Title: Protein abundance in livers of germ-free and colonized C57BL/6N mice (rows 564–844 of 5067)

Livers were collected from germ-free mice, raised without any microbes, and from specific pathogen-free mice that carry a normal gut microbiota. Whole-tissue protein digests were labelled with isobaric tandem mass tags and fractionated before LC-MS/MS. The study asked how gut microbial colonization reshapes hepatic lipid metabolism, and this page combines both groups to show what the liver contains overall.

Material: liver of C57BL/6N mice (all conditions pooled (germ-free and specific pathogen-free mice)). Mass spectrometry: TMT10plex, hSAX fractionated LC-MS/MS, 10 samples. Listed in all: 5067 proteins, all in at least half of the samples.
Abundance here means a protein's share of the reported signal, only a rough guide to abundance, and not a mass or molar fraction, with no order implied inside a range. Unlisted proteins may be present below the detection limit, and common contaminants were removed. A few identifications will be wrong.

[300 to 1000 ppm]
Gene,Accession,Protein name
Aadac,Q99PG0,Arylacetamide deacetylase
Abcb4,P21440,Phosphatidylcholine translocator ABCB4
Abce1,P61222,ATP-binding cassette sub-family E member 1
Abcf1,Q6P542,ATP-binding cassette sub-family F member 1
Abhd14b,Q8VCR7,Putative protein-lysine deacylase ABHD14B
Acad10,Q8K370,Acyl-CoA dehydrogenase family member 10
Acin1,Q9JIX8,Apoptotic chromatin condensation inducer in the nucleus
Acot12,Q9DBK0,Acetyl-coenzyme A thioesterase
Acox2,Q9QXD1,Peroxisomal acyl-coenzyme A oxidase 2
Acsm3,Q3UNX5,"Acyl-coenzyme A synthetase ACSM3, mitochondrial"
Acss2,Q9QXG4,"Acetyl-coenzyme A synthetase, cytoplasmic"
Acss3,Q14DH7,"Acyl-CoA synthetase short-chain family member 3, mitochondrial"
Actr3,Q99JY9,Actin-related protein 3
Afdn,Q9QZQ1,Afadin
Agmat,A2AS89,"Guanidino acid hydrolase, mitochondrial"
Akr7a2,Q8CG76,Aflatoxin B1 aldehyde reductase member 2
Aldh5a1,Q8BWF0,"Succinate-semialdehyde dehydrogenase, mitochondrial"
Amacr,O09174,Alpha-methylacyl-CoA racemase
Anp32a,O35381,Acidic leucine-rich nuclear phosphoprotein 32 family member A
Ap2m1,P84091,AP-2 complex subunit mu
Apeh,Q8R146,Acylamino-acid-releasing enzyme
Apoa4,P06728,Apolipoprotein A-IV
Arf5,P84084,ADP-ribosylation factor 5
As3mt,Q91WU5,Arsenite methyltransferase
Aspdh,Q9DCQ2,Aspartate dehydrogenase domain-containing protein
Atl3,Q91YH5,Atlastin-3
Baat,Q91X34,Bile acid-CoA:amino acid N-acyltransferase
Bag3,Q9JLV1,BAG family molecular chaperone regulator 3
Bbox1,Q924Y0,Gamma-butyrobetaine dioxygenase
Bpnt1,Q9Z0S1,"3'(2'),5'-bisphosphate nucleotidase 1"
Caprin1,Q60865,Caprin-1
Capza2,P47754,F-actin-capping protein subunit alpha-2
Capzb,P47757,F-actin-capping protein subunit beta
Cars1,Q9ER72,"Cysteine--tRNA ligase, cytoplasmic"
Cdc37,Q61081,Hsp90 co-chaperone Cdc37
Cdc42bpb,Q7TT50,Serine/threonine-protein kinase MRCK beta
Ces2a,Q8QZR3,Pyrethroid hydrolase Ces2a
Cfh,P06909,Complement factor H
Chchd3,Q9CRB9,MICOS complex subunit Mic19
Clpp,O88696,"ATP-dependent Clp protease proteolytic subunit, mitochondrial"
Clpx,Q9JHS4,"ATP-dependent clpX-like chaperone, mitochondrial"
Clybl,Q8R4N0,"Citramalyl-CoA lyase, mitochondrial"
Cmpk1,Q9DBP5,UMP-CMP kinase
Cndp2,Q9D1A2,Cytosolic non-specific dipeptidase
Cobll1,Q3UMF0,Cordon-bleu protein-like 1
Col6a2,Q02788,Collagen alpha-2(VI) chain
Comt,O88587,Catechol O-methyltransferase
Copg1,Q9QZE5,Coatomer subunit gamma-1
Coq8a,Q60936,"Atypical kinase COQ8A, mitochondrial"
Cox6c,Q9CPQ1,Cytochrome c oxidase subunit 6C
Cox7a2,P48771,"Cytochrome c oxidase subunit 7A2, mitochondrial"
Cpox,P36552,"Oxygen-dependent coproporphyrinogen-III oxidase, mitochondrial"
Crot,Q9DC50,Peroxisomal carnitine O-octanoyltransferase
Csad,Q9DBE0,Cysteine sulfinic acid decarboxylase
Cse1l,Q9ERK4,Exportin-2
Ctnnb1,Q02248,Catenin beta-1
Ctnnd1,P30999,Catenin delta-1
Ctsd,P18242,Cathepsin D
Cttn,Q60598,Src substrate cortactin
Cyb5a,P56395,Cytochrome b5
Cyb5b,Q9CQX2,Cytochrome b5 type B
Cycs,P62897,"Cytochrome c, somatic"
Cyp2c70,Q91W64,Cytochrome P450 2C70
Cyp2j5,O54749,Cytochrome P450 2J5
Cyp3a13,Q64464,Cytochrome P450 3A13
Cyp4f14,Q9EP75,Leukotriene-B4 omega-hydroxylase 3
Cyp51a1,Q8K0C4,Lanosterol 14-alpha demethylase
Dctn2,Q99KJ8,Dynactin subunit 2
Ddi2,A2ADY9,Protein DDI1 homolog 2
Ddost,O54734,Dolichyl-diphosphooligosaccharide--protein glycosyltransferase 48 kDa subunit
Ddt,O35215,D-dopachrome decarboxylase
Ddx1,Q91VR5,ATP-dependent RNA helicase DDX1
Ddx39a,Q8VDW0,ATP-dependent RNA helicase DDX39A
Ddx46,Q569Z5,Probable ATP-dependent RNA helicase DDX46
Dhfr,P00375,Dihydrofolate reductase
Dhrs1,Q99L04,Dehydrogenase/reductase SDR family member 1
Dhx9,O70133,ATP-dependent RNA helicase A
Diaph1,O08808,Protein diaphanous homolog 1
Dnaja2,Q9QYJ0,DnaJ homolog subfamily A member 2
Dnajc3,Q91YW3,DnaJ homolog subfamily C member 3
Dnm1l,Q8K1M6,Dynamin-1-like protein
Ech1,O35459,"Delta(3,5)-Delta(2,4)-dienoyl-CoA isomerase, mitochondrial"
Echdc1,Q9D9V3,Ethylmalonyl-CoA decarboxylase
Echdc3,Q9D7J9,"Enoyl-CoA hydratase domain-containing protein 3, mitochondrial"
Eci2,Q9WUR2,Enoyl-CoA delta isomerase 2
Eef1b,O70251,Elongation factor 1-beta
Ehd1,Q9WVK4,EH domain-containing protein 1
Ehd3,Q9QXY6,EH domain-containing protein 3
Eif2s2,Q99L45,Eukaryotic translation initiation factor 2 subunit 2
Eif3c,Q8R1B4,Eukaryotic translation initiation factor 3 subunit C
Eif3l,Q8QZY1,Eukaryotic translation initiation factor 3 subunit L
Eif4b,Q8BGD9,Eukaryotic translation initiation factor 4B
Enpep,P16406,Glutamyl aminopeptidase
Epb41l2,O70318,Band 4.1-like protein 2
Erap1,Q9EQH2,Endoplasmic reticulum aminopeptidase 1
Erc1,Q99MI1,ELKS/Rab6-interacting/CAST family member 1
Ethe1,Q9DCM0,"Persulfide dioxygenase ETHE1, mitochondrial"
Etnppl,Q8BWU8,Ethanolamine-phosphate phospho-lyase
F2,P19221,Prothrombin
Fabp4,P04117,"Fatty acid-binding protein, adipocyte"
Fahd1,Q8R0F8,"Oxaloacetate tautomerase FAHD1, mitochondrial"
FAM120A,Q6A0A9,Constitutive coactivator of PPAR-gamma-like protein 1
Fggy,A2AJL3,FGGY carbohydrate kinase domain-containing protein
Gamt,O35969,Guanidinoacetate N-methyltransferase
Gart,Q64737,Trifunctional purine biosynthetic protein adenosine-3
Gcat,O88986,"2-amino-3-ketobutyrate coenzyme A ligase, mitochondrial"
Gck,P52792,Hexokinase-4
Gckr,Q91X44,Glucokinase regulatory protein
Gfm1,Q8K0D5,"Elongation factor G, mitochondrial"
Glod4,Q9CPV4,Glyoxalase domain-containing protein 4
Grhpr,Q91Z53,Glyoxylate reductase/hydroxypyruvate reductase
Grpel1,Q99LP6,"GrpE protein homolog 1, mitochondrial"
Gsn,P13020,Gelsolin
Gspt1/Gspt2,Q8R050,Eukaryotic peptide chain release factor GTP-binding subunit ERF3A
Gys2,Q8VCB3,"Glycogen [starch] synthase, liver"
H2-K1,P01901,"H-2 class I histocompatibility antigen, K-B alpha chain"
H2ac20/Hist2h2aa1/H2aj/…,Q64523,Histone H2A type 2-C
Hibadh,Q99L13,"3-hydroxyisobutyrate dehydrogenase, mitochondrial"
Hnrnpa3,Q8BG05,Heterogeneous nuclear ribonucleoprotein A3
Hnrnpd,Q60668,Heterogeneous nuclear ribonucleoprotein D0
Hnrnpf,Q9Z2X1,Heterogeneous nuclear ribonucleoprotein F
Hnrnph1,O35737,Heterogeneous nuclear ribonucleoprotein H
Hnrnpl,Q8R081,Heterogeneous nuclear ribonucleoprotein L
Hnrnpul2,Q00PI9,Heterogeneous nuclear ribonucleoprotein U-like protein 2
Hpx,Q91X72,Hemopexin
Hsd17b13,Q8VCR2,17-beta-hydroxysteroid dehydrogenase 13
Hsd17b2,P51658,Estradiol 17-beta-dehydrogenase 2
Hsd17b6,Q9R092,17-beta-hydroxysteroid dehydrogenase type 6
Hspa4l,P48722,Heat shock 70 kDa protein 4L
Hykk,Q5U5V2,Hydroxylysine kinase
Iars2,Q8BIJ6,"Isoleucine--tRNA ligase, mitochondrial"
Idh3a,Q9D6R2,"Isocitrate dehydrogenase [NAD] subunit alpha, mitochondrial"
Kif13b,E9Q4K7,Protein Kif13b
Kif5b,Q61768,Kinesin-1 heavy chain
Kpnb1,P70168,Importin subunit beta-1
Ktn1,Q61595,Kinectin
Kyat1,Q8BTY1,Kynurenine--oxoglutarate transaminase 1
Lactb,Q9EP89,"Serine beta-lactamase-like protein LACTB, mitochondrial"
Ldhd,Q7TNG8,"Probable D-lactate dehydrogenase, mitochondrial"
Lman1,Q9D0F3,Protein ERGIC-53
Lmnb2,P21619,Lamin-B2
Macroh2a1,Q9QZQ8,Core histone macro-H2A.1
Mars1,Q68FL6,"Methionine--tRNA ligase, cytoplasmic"
Mettl26,Q9DCS2,Methyltransferase-like 26
Mettl7a1,Q8C6B0,"MCG20149, isoform CRA_a"
Mia2,Q91ZV0,Melanoma inhibitory activity protein 2
Mlec,Q6ZQI3,Malectin
Mpc2,Q9D023,Mitochondrial pyruvate carrier 2
Mrc1,Q61830,Macrophage mannose receptor 1
Mtch2,Q791V5,Mitochondrial carrier homolog 2
Mtdh,Q80WJ7,Protein LYRIC
Myh10,Q61879,Myosin-10
Myh14,Q6URW6,Myosin-14
Myl12b,Q3THE2,Myosin regulatory light chain 12B
Myo1c,Q9WTI7,Unconventional myosin-Ic
Myo6,Q64331,Unconventional myosin-VI
Ndrg2,Q9QYG0,Protein NDRG2
Ndufa10,Q99LC3,"NADH dehydrogenase [ubiquinone] 1 alpha subcomplex subunit 10, mitochondrial"
Ndufa4,Q62425,Cytochrome c oxidase subunit NDUFA4
Ndufv1,Q91YT0,"NADH dehydrogenase [ubiquinone] flavoprotein 1, mitochondrial"
Nomo1,Q6GQT9,BOS complex subunit NOMO1
Nono,Q99K48,Non-POU domain-containing octamer-binding protein
Nsf,P46460,Vesicle-fusing ATPase
Nsfl1c,Q9CZ44,NSFL1 cofactor p47
Nucb1,Q02819,Nucleobindin-1
Nudt12,Q9DCN1,NAD-capped RNA hydrolase NUDT12
Nudt7,Q99P30,Peroxisomal coenzyme A diphosphatase NUDT7
Paics,Q9DCL9,Bifunctional phosphoribosylaminoimidazole carboxylase/phosphoribosylaminoimidazole succinocarboxamide synthetase
Pals2,Q9JLB0,Protein PALS2
Parp1,P11103,Poly [ADP-ribose] polymerase 1
Pbld1,Q9DCG6,Phenazine biosynthesis-like domain-containing protein 1
Pdia5,Q921X9,Protein disulfide-isomerase A5
Pdia6,Q922R8,Protein disulfide-isomerase A6
Pgd,Q9DCD0,"6-phosphogluconate dehydrogenase, decarboxylating"
Pgrmc1,O55022,Membrane-associated progesterone receptor component 1
Phyh,O35386,"Phytanoyl-CoA dioxygenase, peroxisomal"
Pigr,O70570,Polymeric immunoglobulin receptor
Pitrm1,Q8K411,"Presequence protease, mitochondrial"
Plaa,P27612,Phospholipase A-2-activating protein
Plin2,P43883,Perilipin-2
Pmpca,Q9DC61,Mitochondrial-processing peptidase subunit alpha
Ppp2r1a,Q76MZ3,Serine/threonine-protein phosphatase 2A 65 kDa regulatory subunit A alpha isoform
Prdx3,P20108,"Thioredoxin-dependent peroxide reductase, mitochondrial"
Prdx4,O08807,Peroxiredoxin-4
Prodh2,Q8VCZ9,Hydroxyproline dehydrogenase
Psma3,O70435,Proteasome subunit alpha type-3
Psma6,Q9QUM9,Proteasome subunit alpha type-6
Psma7,Q9Z2U0,Proteasome subunit alpha type-7
Psmb1,O09061,Proteasome subunit beta type-1
Psmb3,Q9R1P1,Proteasome subunit beta type-3
Psmc6,P62334,26S proteasome regulatory subunit 10B
Psmd13,Q9WVJ2,26S proteasome non-ATPase regulatory subunit 13
Psmd4,O35226,26S proteasome non-ATPase regulatory subunit 4
Psmd6,Q99JI4,26S proteasome non-ATPase regulatory subunit 6
Psme1,P97371,Proteasome activator complex subunit 1
Ptges3,Q9R0Q7,Prostaglandin E synthase 3
Rab14,Q91V41,Ras-related protein Rab-14
Rab1b,Q9D1G1,Ras-related protein Rab-1B
Rab7a,P51150,Ras-related protein Rab-7a
Ran/Rasl2-9,P62827,GTP-binding nuclear protein Ran
Rhoa/Rhoc,Q9QUI0,Transforming protein RhoA
Rmdn2,Q8BSE0,Regulator of microtubule dynamics protein 2
Rnf213,E9Q555,E3 ubiquitin-protein ligase RNF213
Rock1,P70335,Rho-associated protein kinase 1
Rpl12,P35979,Large ribosomal subunit protein uL11
Rpl13a,P19253,Large ribosomal subunit protein uL13
Rpl14,Q9CR57,Large ribosomal subunit protein eL14
Rpl18,P35980,Large ribosomal subunit protein eL18
Rpl23,P62830,Large ribosomal subunit protein uL14
Rpl24,Q8BP67,Large ribosomal subunit protein eL24
Rpl31,P62900,Large ribosomal subunit protein eL31
Rpl35a,O55142,Large ribosomal subunit protein eL33
Rpl8,P62918,Large ribosomal subunit protein uL2
Rplp2,P99027,Large ribosomal subunit protein P2
Rpn2,Q9DBG6,Dolichyl-diphosphooligosaccharide--protein glycosyltransferase subunit 2
Rps12,P63323,Small ribosomal subunit protein eS12
Rps18,P62270,Small ribosomal subunit protein uS13
Rps24,P62849,Small ribosomal subunit protein eS24
Rps6,P62754,Small ribosomal subunit protein eS6
Rps8,P62242,Small ribosomal subunit protein eS8
Rpsa,P14206,Small ribosomal subunit protein uS2
Sacm1l,Q9EP69,Phosphatidylinositol-3-phosphatase SAC1
Scpep1,Q920A5,Retinoid-inducible serine carboxypeptidase
Sds,Q8VBT2,L-serine dehydratase/L-threonine deaminase
Sec23a,Q01405,Protein transport protein Sec23A
Sec61a1/Sec61a2,P61620,Protein transport protein Sec61 subunit alpha isoform 1
Sephs2,P97364,"Selenide, water dikinase 2"
Septin7,O55131,Septin-7
Septin9,Q80UG5,Septin-9
Serpinc1,P32261,Antithrombin-III
Sf3a1,Q8K4Z5,Splicing factor 3A subunit 1
Sf3b3,Q921M3,Splicing factor 3B subunit 3
Skp1,Q9WTX5,S-phase kinase-associated protein 1
Slc25a11,Q9CR62,Mitochondrial 2-oxoglutarate/malate carrier protein
Slc25a20,Q9Z2Z6,Mitochondrial carnitine/acylcarnitine carrier protein
Slc25a22,Q9D6M3,Mitochondrial glutamate carrier 1
Slc25a3,Q8VEM8,Solute carrier family 25 member 3
Smarcc2,Q6PDG5,SWI/SNF complex subunit SMARCC2
Smc1a,Q9CU62,Structural maintenance of chromosomes protein 1A
Smc3,Q9CW03,Structural maintenance of chromosomes protein 3
Snx2,Q9CWK8,Sorting nexin-2
Snx5,Q9D8U8,Sorting nexin-5
Sptb,P15508,"Spectrin beta chain, erythrocytic"
Sqor,Q9R112,"Sulfide:quinone oxidoreductase, mitochondrial"
Srp68,Q8BMA6,Signal recognition particle subunit SRP68
Srp72,F8VQC1,Signal recognition particle subunit SRP72
Srrt,Q99MR6,Serrate RNA effector molecule homolog
Srsf1,Q6PDM2,Serine/arginine-rich splicing factor 1
Ssb,P32067,Lupus La protein homolog
St13,Q99L47,Hsc70-interacting protein
Stard10,Q9JMD3,START domain-containing protein 10
Strap,Q9Z1Z2,Serine-threonine kinase receptor-associated protein
Stt3a,P46978,Dolichyl-diphosphooligosaccharide--protein glycosyltransferase subunit STT3A
Sult1d1,Q3UZZ6,Sulfotransferase 1 family member D1
Sult3a1,O35403,Amine sulfotransferase
Tecr,Q9CY27,Very-long-chain enoyl-CoA reductase
Tfam,P40630,"Transcription factor A, mitochondrial"
Timm13,P62075,Mitochondrial import inner membrane translocase subunit Tim13
Top1,Q04750,DNA topoisomerase 1
Top2b,Q64511,DNA topoisomerase 2-beta
Tpt1,P63028,Translationally-controlled tumor protein
Tubb2a/Tubb2b,Q7TMM9,Tubulin beta-2A chain
Txn,P10639,Thioredoxin
Txndc5,Q91W90,Thioredoxin domain-containing protein 5
Txnrd1,Q9JMH6,"Thioredoxin reductase 1, cytoplasmic"
Txnrd2,Q9JLT4,"Thioredoxin reductase 2, mitochondrial"
Ubr4,A2AN08,E3 ubiquitin-protein ligase UBR4
Ufl1,Q8CCJ3,E3 UFM1-protein ligase 1
Ugt2a3,Q8BWQ1,UDP-glucuronosyltransferase 2A3
Ugt2b36,Q3UEP4,UDP-glucuronosyltransferase
Upf1,Q9EPU0,Regulator of nonsense transcripts 1
Uqcrfs1,Q9CR68,"Cytochrome b-c1 complex subunit Rieske, mitochondrial"
Usp5,P56399,Ubiquitin carboxyl-terminal hydrolase 5
Vapb,Q9QY76,Vesicle-associated membrane protein-associated protein B
Vdac2,Q60930,Non-selective voltage-gated ion channel VDAC2
Vdac3,Q60931,Non-selective voltage-gated ion channel VDAC3
Vps13c,Q8BX70,Intermembrane lipid transfer protein VPS13C
Vwa5a,Q99KC8,von Willebrand factor A domain-containing protein 5A
Xylb,Q3TNA1,Xylulose kinase

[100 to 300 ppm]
Gene,Accession,Name
Erp44,Q9D1Q6,Endoplasmic reticulum resident protein 44
Rigi,Q6Q899,Antiviral innate immune response receptor RIG-I